Title: Cricetulus griseus Phosphoglycerate kinase (I79_012486)

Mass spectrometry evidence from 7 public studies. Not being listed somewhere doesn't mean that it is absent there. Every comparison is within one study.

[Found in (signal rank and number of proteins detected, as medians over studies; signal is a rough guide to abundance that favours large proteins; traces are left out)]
* CHO-K1 cells | #120 of 3000 (5 studies, 52 to 390)
* CHO-K1GS cells | #320 of 4700 (1 study)

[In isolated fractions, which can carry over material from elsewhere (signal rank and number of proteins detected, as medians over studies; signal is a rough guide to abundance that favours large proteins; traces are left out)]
* CHO cells, culture medium | #26 of 1400 (1 study)
* CHO cells, subcellular fractions pooled | #110 of 4600 (1 study)

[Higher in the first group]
* stationary phase (168 h) vs exponential growth phase (96 h) [non-antibody-producing CHO-K1GS cells grown in shake-flask culture]: 1.5× (n=4)